Title: Small molecules identified in coastal ocean water from the Plumes & Blooms sampling program

Seawater was collected repeatedly as part of the Plumes & Blooms environmental study of a coastal ocean, and its small molecules were analysed by liquid chromatography with tandem mass spectrometry. Compounds were named by matching their fragment spectra to reference libraries, so the list covers only molecules with library entries and reflects the mixed plankton and microbial community rather than any single organism.

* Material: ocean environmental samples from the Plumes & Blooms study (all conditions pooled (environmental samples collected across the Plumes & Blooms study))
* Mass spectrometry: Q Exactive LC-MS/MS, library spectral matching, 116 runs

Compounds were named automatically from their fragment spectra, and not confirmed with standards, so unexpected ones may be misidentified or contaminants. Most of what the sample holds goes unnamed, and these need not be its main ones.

Loliolide: seen in 95 of 116 runs; Dihydroactinidiolide: seen in 84 of 116 runs; Coelenteramide: seen in 58 of 116 runs; Domoic acid: seen in 26 of 116 runs.

Loliolide and dihydroactinidiolide, the most widely detected compounds, are breakdown products of carotenoid pigments and are common markers of algal material in seawater. Domoic acid is a neurotoxin made by diatoms of the genus Pseudo-nitzschia, and its detection in a subset of runs fits intermittent blooms. Coelenteramide is the spent product of the light-emitting reaction of coelenterazine, which many luminous marine animals and plankton use.